trxA, Thioredoxin, Bacillus subtilis [P14949]

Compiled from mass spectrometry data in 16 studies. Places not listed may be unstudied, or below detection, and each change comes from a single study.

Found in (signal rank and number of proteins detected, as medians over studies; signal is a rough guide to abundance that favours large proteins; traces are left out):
• spores and germinating cells  no. 23 of 1500 (1 study)
• cultured cells  no. 89 of 1600 (8 studies, middle half 72 to 140)
• spores  no. 110 of 1500 (2 studies, 100 to 120)
• endospores  no. 38 of 140 (1 study)
• pellicle biofilm  no. 180 of 2500 (1 study)

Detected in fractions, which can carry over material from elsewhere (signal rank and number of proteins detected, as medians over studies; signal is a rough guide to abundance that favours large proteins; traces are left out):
• cultured cells, culture medium  no. 59 of 1300 (1 study)
• cultured cells, cytosol  no. 92 of 930 (2 studies, 70 to 120)

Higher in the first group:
• Bacillus subtilis PY79 wild-type cells | 3% ethanol (60 min) vs untreated | 2.8-fold (n=3)
• Bacillus subtilis PY79 cells with clean deletion of rsbRA-rsbS and all other stressosome components | 3% ethanol (60 min) vs untreated, in stressosome deletion strain | 4.1-fold (n=3)
• Bacillus subtilis PY79 cells with stop codons in rsbRA and rsbS and deletion of other stressosome components | 3% ethanol (60 min) vs untreated, in rsbRA/rsbS stop-codon strain | 5-fold (n=3)
• Bacillus subtilis cultures grown in LB medium at 37 °C | 15 min at 54 °C vs before heat shock, wild type | 3-fold (n=3)
• Bacillus subtilis cultures grown in LB medium at 37 °C | 15 min at 54 °C vs before heat shock, ymcA deletion | 3.3-fold (n=3)
• Bacillus subtilis cultures grown in LB medium at 37 °C | 30 min at 54 °C vs before heat shock, ymcA deletion | 4.3-fold (n=3)
• Bacillus subtilis cultures grown in LB medium at 37 °C | 60 min at 54 °C vs before heat shock, ymcA deletion | 2-fold (n=3)
• Bacillus subtilis 168 cells grown in LB | transition phase vs late exponential phase, wild type | 1.5-fold (n=4)
• Bacillus subtilis 168 cells grown in LB | transition phase vs late exponential phase, (p)ppGpp0 mutant | 2.6-fold (n=4)
• Bacillus subtilis 168 cells grown in LB | transition phase vs late exponential phase, (p)ppGpp0 ymcA double mutant | 1.9-fold (n=4)

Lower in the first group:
• Bacillus subtilis 168 cells grown in LB | ymcA deletion vs wild type, late exponential phase | 1.8-fold (n=4)